PA4458 (3-deoxy-D-manno-octulosonate 8-phosphate phosphatase KdsC), Pseudomonas aeruginosa

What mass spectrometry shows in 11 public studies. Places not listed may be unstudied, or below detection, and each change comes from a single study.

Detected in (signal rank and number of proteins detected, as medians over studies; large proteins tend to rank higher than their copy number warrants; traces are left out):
  cultured cells (Pseudomonas aeruginosa with Pseudomonas phage phiKZ)  rank 620 of 3000 (2 studies, 500 to 730)
  cultured cells  rank 1000 of 3100 (8 studies, middle half 780 to 1300)
  cultured cells (Pseudomonas aeruginosa with Pseudomonas phage WCHPA-P1)  rank 1700 of 3400 (1 study)
  intracellular in epithelial cells (Pseudomonas aeruginosa with Homo sapiens)  rank 1900 of 4200 (1 study)

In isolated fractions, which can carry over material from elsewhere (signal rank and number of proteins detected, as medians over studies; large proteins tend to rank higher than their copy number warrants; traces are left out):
  cultured cells, soluble fraction  rank 630 of 2200 (1 study)